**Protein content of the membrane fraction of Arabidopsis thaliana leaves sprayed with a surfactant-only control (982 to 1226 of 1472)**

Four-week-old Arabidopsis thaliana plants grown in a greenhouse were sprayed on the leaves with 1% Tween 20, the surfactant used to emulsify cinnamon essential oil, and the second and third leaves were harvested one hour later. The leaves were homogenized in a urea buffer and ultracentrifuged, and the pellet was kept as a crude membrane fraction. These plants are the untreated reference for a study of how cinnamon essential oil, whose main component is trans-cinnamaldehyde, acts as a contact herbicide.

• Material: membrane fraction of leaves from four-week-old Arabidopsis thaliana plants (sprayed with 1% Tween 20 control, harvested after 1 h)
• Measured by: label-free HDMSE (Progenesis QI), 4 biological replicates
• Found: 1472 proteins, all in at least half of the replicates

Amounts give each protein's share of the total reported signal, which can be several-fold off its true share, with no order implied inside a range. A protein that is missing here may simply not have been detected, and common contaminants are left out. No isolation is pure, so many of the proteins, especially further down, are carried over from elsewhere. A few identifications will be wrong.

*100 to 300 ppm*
ABCG40 (ABC transporter G family member 40): known location: cell membrane; accD (Acetyl-coenzyme A carboxylase carboxyl transferase subunit beta, chloroplastic): known location: plastid and chloroplast; ACO4/At1g12010/ACO2 (1-aminocyclopropane-1-carboxylate oxidase 4); AT1G09180.1; At1g13510 (Uncharacterized protein At1g13510); At1g17600 (Disease resistance protein); At1g48210 (Protein kinase superfamily protein); At1g53420 (Probable LRR receptor-like serine/threonine-protein kinase At1g53420): known location: membrane; At1g54500 (At1g54500/F20D21_31); AT1G56050.1; At1g61490 (G-type lectin S-receptor-like serine/threonine-protein kinase At1g61490): known location: cell membrane; At1g72170 (MICOS complex subunit Mic10); At2g19210/At1g51880 (Putative leucine-rich repeat receptor-like protein kinase At2g19210): known location: cell membrane; At2g20330 (At2g20330/F11A3.12); At2g21620 ((thale cress) hypothetical protein); At2g28815 (Putative ribosomal protein uL16-like, mitochondrial): known location: mitochondrion; At2g32910 (Uncharacterized protein At2g32910); At2g46290 (Eukaryotic translation initiation factor 3 subunit I); At3g15470 (Transducin/WD40 repeat-like superfamily protein); At3g47490 (HNH endonuclease); At3g63180 (Uncharacterized protein At3g63180); At4g12310 (CYP706A5); At5g05400 (Putative disease resistance protein At5g05400); At5g11200 (RNA helicase); AT5G16660.1; At5g25754 (Eukaryotic translation initiation factor 3 subunit L); At5g47360 (Pentatricopeptide repeat-containing protein At5g47360); AVPL1 (Pyrophosphate-energized membrane proton pump 2): known location: Golgi.
BG2 (Glucan endo-1,3-beta-glucosidase, acidic isoform): known location: endoplasmic reticulum and secreted; BGLU25 (Probable inactive beta-glucosidase 25); BIP1 (Heat shock 70 kDa protein BIP1): known location: endoplasmic reticulum and nucleus; CLPP4 (ATP-dependent Clp protease proteolytic subunit 4, chloroplastic): known location: plastid and chloroplast; CLPP6 (ATP-dependent Clp protease proteolytic subunit 6, chloroplastic): known location: plastid and chloroplast; CRK25 (Cysteine-rich receptor-like protein kinase 25): known location: membrane; CYP71A22 (Cytochrome P450 71A22): known location: membrane; CYP71B29 (Cytochrome P450 71B29): known location: membrane; DGK3 (Diacylglycerol kinase 3); ERD3 (Probable methyltransferase PMT21): known location: endoplasmic reticulum; FIB2/FIB1 (rRNA 2'-O-methyltransferase fibrillarin 2): known location: nucleus and nucleolus; FLAP1 (FLUCTUATING-LIGHT-ACCLIMATION protein 1, chloroplastic): known location: plastid and chloroplast; FLU (Protein FLUORESCENT IN BLUE LIGHT, chloroplastic): known location: plastid and chloroplast; FUM1 (Fumarate hydratase 1, mitochondrial): known location: mitochondrion; GC3 (Golgin candidate 3): known location: Golgi and endosome; GPX1/GPX7 (Phospholipid hydroperoxide glutathione peroxidase 1, chloroplastic): known location: plastid and chloroplast; GSH1 (Glutamate--cysteine ligase, chloroplastic): known location: plastid and chloroplast; HEMB1 (Delta-aminolevulinic acid dehydratase 1, chloroplastic): known location: plastid and chloroplast; HPAT1 (Hydroxyproline O-arabinosyltransferase 1): known location: Golgi; HSP70-4 (Heat shock 70 kDa protein 4): known location: cytoplasm and cytosol; JAL35 (Jacalin-related lectin 35); LAC1 (Laccase-1): known location: secreted and extracellular space; LBD4 (LOB domain-containing protein 4); LECRK42 (L-type lectin-domain containing receptor kinase IV.2): known location: cell membrane; LRR-RLK (Probable leucine-rich repeat receptor-like serine/threonine-protein kinase At3g14840): known location: cell membrane; MSR4 (Peptide methionine sulfoxide reductase A4, chloroplastic): known location: plastid and chloroplast; NAA15 (N-terminal acetyltransferase A complex auxiliary subunit NAA15); NAC045 (NAC domain-containing protein 45): known location: nucleus.
NET1C (Protein NETWORKED 1C); OCT1 (Mitochondrial intermediate peptidase, mitochondrial): known location: mitochondrion; OVA2 (Isoleucine--tRNA ligase, chloroplastic/mitochondrial): known location: plastid and chloroplast; PDIL2-3 (Protein disulfide-isomerase 2-3): known location: endoplasmic reticulum; PIP2-3 (Aquaporin PIP2-3): known location: cell membrane; PLAT1 (PLAT domain-containing protein 1): known location: endoplasmic reticulum and plastid; PLDALPHA2 (Phospholipase D alpha 2): known location: cytoplasm and membrane; PTI11/PTI12 (PTI1-like tyrosine-protein kinase 1): known location: cell membrane; RABA5E (Ras-related protein RABA5e): known location: cell membrane; RABG3D (Ras-related protein RABG3d): known location: cell membrane; RABG3E (Ras-related protein RABG3e): known location: cell membrane; RP1 (Pyruvate, phosphate dikinase regulatory protein 1, chloroplastic): known location: plastid and chloroplast; RPL12B (Large ribosomal subunit protein uL11y); RPL19C (Large ribosomal subunit protein eL19y); RPL28 (Large ribosomal subunit protein bL28c): known location: plastid and chloroplast; RPL29 (Large ribosomal subunit protein uL29c): known location: plastid and chloroplast; RPL6A (Large ribosomal subunit protein eL6z); RPN5A (26S proteasome non-ATPase regulatory subunit 12 homolog A): known location: cytoplasm and nucleus; rps15 (Small ribosomal subunit protein uS15c): known location: plastid and chloroplast; RPT3 (26S proteasome regulatory subunit 6B homolog): known location: cytoplasm and nucleus; SAM1/SAM2 (S-adenosylmethionine synthase 1): known location: cytoplasm; SIR (Assimilatory sulfite reductase (ferredoxin), chloroplastic): known location: plastid and chloroplast; SPP (Signal peptide peptidase): known location: endoplasmic reticulum; SUR1 (S-alkyl-thiohydroximate lyase SUR1); TIC40 (Protein TIC 40, chloroplastic): known location: plastid and chloroplast; TOM2AH2 (Tetraspanin-18): known location: membrane and vacuole; TRXM2 (Thioredoxin M2, chloroplastic): known location: plastid and chloroplast; TS1 (Threonine synthase 1, chloroplastic): known location: plastid and chloroplast.
VAMP713 (Vesicle-associated membrane protein 713): known location: vacuole and prevacuolar compartment membrane.

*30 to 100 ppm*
AATP1 (ADP,ATP carrier protein 1, chloroplastic): known location: plastid and chloroplast; ABCA2 (ABC transporter A family member 2): known location: membrane; ABCF1 (ABC transporter F family member 1); ABCF4 (ABC transporter F family member 4); ABCI8 (Iron-sulfur cluster assembly SufBD family protein ABCI8, chloroplastic): known location: plastid and chloroplast; ACA1 (Calcium-transporting ATPase 1): known location: plastid and chloroplast; ACA10 (Calcium-transporting ATPase 10, plasma membrane-type): known location: membrane; ADK2 (Adenylate kinase 3): known location: cytoplasm.
AHA8 (ATPase 8, plasma membrane-type): known location: membrane; ALDH10A8/ALDH10A9 (Aminoaldehyde dehydrogenase ALDH10A8, chloroplastic): known location: cytoplasm and plastid; ALDH7B4 (Aldehyde dehydrogenase family 7 member B4); ANN4 (Annexin D4); AOC4 (Allene oxide cyclase 4, chloroplastic): known location: plastid and chloroplast; AOR (NADPH-dependent alkenal/one oxidoreductase, chloroplastic): known location: plastid and chloroplast; APT1/APT2/APT3 (Adenine phosphoribosyltransferase 1, chloroplastic): known location: plastid and chloroplast; ASK10 (SKP1-like protein 10): known location: nucleus.
ASP5 (Aspartate aminotransferase, chloroplastic): known location: plastid and chloroplast; At1g07790/At2g28720/At2g37470/… (Histone H2B.1): known location: nucleus and chromosome; At1g11280 (G-type lectin S-receptor-like serine/threonine-protein kinase At1g11280): known location: cell membrane; AT1G12740.1; At1g15540 (2-oxoglutarate-dependent dioxygenase-like protein); At1g36730/At1g77840 (Probable eukaryotic translation initiation factor 5-1); At1g51860 (Probable LRR receptor-like serine/threonine-protein kinase At1g51860): known location: membrane; At1g61400/At1g61480/At1g61500 (G-type lectin S-receptor-like serine/threonine-protein kinase At1g61400): known location: cell membrane.
At1g66235 (No-apical-meristem-associated carboxy-terminal domain protein); At1g72960 (Protein ROOT HAIR DEFECTIVE 3 homolog 1): known location: endoplasmic reticulum; AT1G78650.1; At2g04300 (Putative leucine-rich repeat receptor-like serine/threonine-protein kinase At2g04300): known location: cell membrane; At2g04650 (Uncharacterized protein); At2g14440 (Putative leucine-rich repeat receptor-like serine/threonine-protein kinase At2g14440): known location: cell membrane; At2g21590 (Probable glucose-1-phosphate adenylyltransferase large subunit, chloroplastic): known location: plastid and chloroplast; At2g23400 (Alkyl transferase).
At2g25430/At4g32285 (Putative clathrin assembly protein At2g25430): known location: membrane and clathrin-coated pit; At2g33435 ((thale cress) hypothetical protein); At2g38580 (Mitochondrial ATP synthase D chain-related protein); At2g38770 (Uncharacterized protein At2g38770); At3g02730 (Thioredoxin F1, chloroplastic): known location: plastid and chloroplast; At3g02760 (Histidine--tRNA ligase, cytoplasmic): known location: cytoplasm and cytosol; At3g11710 (Lysine--tRNA ligase, cytoplasmic): known location: cytoplasm and cytosol; At3g19520 (UPF0725 protein At3g19520).
At3g59020 (Importin beta-like SAD2 homolog): known location: cytoplasm and nucleus; AT4G12320.1; At4g13200 (Uncharacterized protein At4g13200, chloroplastic): known location: plastid and chloroplast; At4g13720 (Inosine triphosphate pyrophosphatase): known location: cytoplasm; At4g17270/At5g47540 (Putative MO25-like protein At4g17270); At4g17830 (Acetylornithine deacetylase); At4g20840 (Berberine bridge enzyme-like 21): known location: secreted and cell wall; At4g38550 (Phospholipase-like protein (PEARLI 4) family protein).
At4g39756 (Putative F-box/kelch-repeat protein At4g39756); At5g09580 (Heat shock protein); AT5G14030.1; At5g38520 (AB hydrolase-1 domain-containing protein); AT5G51920.1; AT7 (Probable long-chain-alcohol O-fatty-acyltransferase 7): known location: membrane; atpH (ATP synthase subunit c, chloroplastic): known location: plastid and chloroplast; AXS2 (UDP-D-apiose/UDP-D-xylose synthase 2): known location: cytoplasm.
BCA3 (Beta carbonic anhydrase 3): known location: cytoplasm and cytosol; BIP2 (Heat shock 70 kDa protein BIP2): known location: endoplasmic reticulum and nucleus; BSK4 (Serine/threonine-protein kinase BSK4): known location: cell membrane; BXL4 (Beta-D-xylosidase 4): known location: secreted; CAD4 (Cinnamyl alcohol dehydrogenase 4); CBR1 (NADH--cytochrome b5 reductase 1): known location: mitochondrion; CCT2 (T-complex protein 1 subunit beta): known location: cytoplasm; CCT6A/CCT6B (T-complex protein 1 subunit zeta 1): known location: cytoplasm.
CCT7 (T-complex protein 1 subunit eta): known location: cytoplasm; CDKC-1/CDKC-2 (Cyclin-dependent kinase C-1); CHLD (Magnesium-chelatase subunit ChlD, chloroplastic): known location: plastid and chloroplast; CHLG (Chlorophyll synthase, chloroplastic): known location: plastid and chloroplast; CLC-A (Chloride channel protein CLC-a): known location: membrane; CLPR3 (ATP-dependent Clp protease proteolytic subunit-related protein 3, chloroplastic): known location: plastid and chloroplast; CP12-2 (Calvin cycle protein CP12-2, chloroplastic): known location: plastid and chloroplast; CYOP (Probable cytosolic oligopeptidase A): known location: cytoplasm and cytosol.
CYP89A2 (Cytochrome P450 89A2): known location: membrane; DAPF (Diaminopimelate epimerase, chloroplastic): known location: plastid and chloroplast; DJ1A (Protein DJ-1 homolog A): known location: cytoplasm and cytosol; DOX2 (Alpha-dioxygenase 2); DVR (Divinyl chlorophyllide a 8-vinyl-reductase, chloroplastic): known location: plastid and chloroplast; EIF(ISO)4G1 (Eukaryotic translation initiation factor isoform 4G-1); EMB1467 (NADH dehydrogenase [ubiquinone] iron-sulfur protein 1, mitochondrial): known location: mitochondrion; EMB2761 (Threonine--tRNA ligase, chloroplastic/mitochondrial 2): known location: plastid and chloroplast.
ENODL14 (Early nodulin-like protein 14): known location: cell membrane; FAX3 (Protein FATTY ACID EXPORT 3, chloroplastic): known location: plastid and chloroplast; FDM1 (Factor of DNA methylation 1); FQR1/At4g27270 (NAD(P)H dehydrogenase (quinone) FQR1): known location: cell membrane; GLYR2 (Glyoxylate/succinic semialdehyde reductase 2, chloroplastic): known location: plastid and chloroplast; GRF8 (14-3-3-like protein G-BOX factor 14 kappa): known location: nucleus and cytoplasm; GRXS16 (Bifunctional monothiol glutaredoxin-S16, chloroplastic): known location: plastid and chloroplast; GSTF3 (Glutathione S-transferase F3): known location: cytoplasm and cytosol.
HAT4 (Homeobox-leucine zipper protein HAT4): known location: nucleus; HIR2 (Hypersensitive-induced response protein 2): known location: cell membrane; HOL1 (Thiocyanate methyltransferase 1); HSP70-17 (Heat shock 70 kDa protein 17): known location: endoplasmic reticulum; IDH6 (Isocitrate dehydrogenase [NAD] catalytic subunit 6, mitochondrial): known location: mitochondrion; ISPF (2-C-methyl-D-erythritol 2,4-cyclodiphosphate synthase, chloroplastic): known location: plastid and chloroplast; KIN14A (Kinesin-like protein KIN-14A): known location: nucleus and cytoplasm; KIN7B (Kinesin-like protein KIN-7B): known location: cytoplasm and cytoskeleton.
LACS8 (Long chain acyl-CoA synthetase 8); LAP3 (Leucine aminopeptidase 3, chloroplastic): known location: plastid and chloroplast; LCD (L-cysteine desulfhydrase); LPA3 (Protein LPA3): known location: plastid and chloroplast; LPCAT1/LPCAT2 (Lysophospholipid acyltransferase 1): known location: endoplasmic reticulum; LPD2 (Dihydrolipoyl dehydrogenase 2, chloroplastic): known location: plastid and chloroplast; LRK10L-2.6 (Protein SUPPRESSOR OF NPR1-1 CONSTITUTIVE 4): known location: cell membrane; MEE4 (NADH dehydrogenase [ubiquinone] 1 alpha subcomplex subunit 13-A): known location: mitochondrion.
MLO2 (MLO-like protein 2): known location: membrane; MPC3 (Mitochondrial pyruvate carrier 3): known location: mitochondrion; MPK11 (Mitogen-activated protein kinase 11); NAD7 (NADH dehydrogenase [ubiquinone] iron-sulfur protein 2): known location: mitochondrion; ndhU (NAD(P)H-quinone oxidoreductase subunit U, chloroplastic): known location: plastid and chloroplast; NPSN11 (Novel plant SNARE 11): known location: membrane; NRS/ER (Bifunctional dTDP-4-dehydrorhamnose 3,5-epimerase/dTDP-4-dehydrorhamnose reductase); NUDT7 (Nudix hydrolase 7): known location: nucleus and cytoplasm.
OASB (Cysteine synthase, chloroplastic/chromoplastic): known location: plastid and chloroplast; PAB (Protein IN CHLOROPLAST ATPASE BIOGENESIS, chloroplastic): known location: plastid and chloroplast; PDH2 (Pyruvate dehydrogenase E1 component subunit beta-1, mitochondrial): known location: mitochondrion; PFP-ALPHA1 (Pyrophosphate--fructose 6-phosphate 1-phosphotransferase subunit alpha 1): known location: cytoplasm; PGI1 (Glucose-6-phosphate isomerase 1, chloroplastic): known location: plastid and chloroplast; PGR5 (Protein PROTON GRADIENT REGULATION 5, chloroplastic): known location: plastid and chloroplast; PHT4;4 (Ascorbate transporter, chloroplastic): known location: plastid and chloroplast; PMDH1 (Malate dehydrogenase 1, peroxisomal): known location: peroxisome.
PORB (Protochlorophyllide reductase B, chloroplastic): known location: plastid and chloroplast; PTAC2 (Pentatricopeptide repeat-containing protein At1g74850, chloroplastic): known location: plastid and chloroplast; PUB58 (Putative U-box domain-containing protein 58); PVA11 (Vesicle-associated protein 1-1): known location: endoplasmic reticulum and protein storage vacuole membrane; RABD1 (Ras-related protein RABD1): known location: Golgi; RABD2A (Ras-related protein RABD2a): known location: Golgi; RABF1 (Ras-related protein RABF1): known location: early endosome membrane and endosome membrane; REC3 (Protein REDUCED CHLOROPLAST COVERAGE 3): known location: nucleus and cytoplasm.
RHM1 (Trifunctional UDP-glucose 4,6-dehydratase/UDP-4-keto-6-deoxy-D-glucose 3,5-epimerase/UDP-4-keto-L-rhamnose-reductase RHM1): known location: cytoplasm and cytosol; RHM2/RHM3 (Trifunctional UDP-glucose 4,6-dehydratase/UDP-4-keto-6-deoxy-D-glucose 3,5-epimerase/UDP-4-keto-L-rhamnose-reductase RHM2); RPL13AA/RPL13AC (Large ribosomal subunit protein uL13z); RPL34A (Large ribosomal subunit protein eL34z); RPL6 (Large ribosomal subunit protein uL6c): known location: plastid and chloroplast; RPL7AB (Large ribosomal subunit protein eL8y); RPL8A (Large ribosomal subunit protein uL2z): known location: cytoplasm; RPN1A (26S proteasome non-ATPase regulatory subunit 2 homolog A): known location: nucleus and cytoplasm.
RPS10A (Small ribosomal subunit protein eS10z): known location: cytoplasm; RPS16A (Small ribosomal subunit protein uS9z); RPS2A/RPS2B (Small ribosomal subunit protein uS5z); RPS2C/RPS2D (Small ribosomal subunit protein uS5x); RPS7A (Small ribosomal subunit protein eS7z); RPT4B/RPT4A (26S proteasome regulatory subunit S10B homolog B): known location: cytoplasm and nucleus; RSZ21 (Serine/arginine-rich splicing factor RSZ21): known location: nucleus; SAC7 (Phosphoinositide phosphatase SAC7): known location: endoplasmic reticulum and cytoplasmic vesicle membrane.
SDR1 ((+)-neomenthol dehydrogenase): known location: cytoplasm; SSL4 (Protein STRICTOSIDINE SYNTHASE-LIKE 4): known location: vacuole; THFS (Formate--tetrahydrofolate ligase); TIF3E1 (Eukaryotic translation initiation factor 3 subunit E): known location: cytoplasm and nucleus; TIF3I1 (Eukaryotic translation initiation factor 3 subunit I): known location: cytoplasm; TMN11 (Transmembrane 9 superfamily member 11): known location: endosome membrane and Golgi; TMN8 (Transmembrane 9 superfamily member 8): known location: endosome membrane and Golgi; TPLATE (Protein TPLATE): known location: cytoplasm and cytoskeleton.
TPS20 (Inactive terpenoid synthase 20, chloroplastic): known location: plastid and chloroplast; TUBB9 (Tubulin beta-9 chain): known location: cytoplasm and cytoskeleton; UGD2/UGD3/UGD1 (UDP-glucose 6-dehydrogenase 2); VHA-E3 (V-type proton ATPase subunit E3): known location: vacuole; VLN3 (Villin-3): known location: cytoplasm and cytoskeleton; VSR1 (Vacuolar-sorting receptor 1): known location: membrane and Golgi; XK2 (Xylulose kinase 2): known location: cytoplasm; XTH7 (Probable xyloglucan endotransglucosylase/hydrolase protein 7): known location: secreted and cell wall.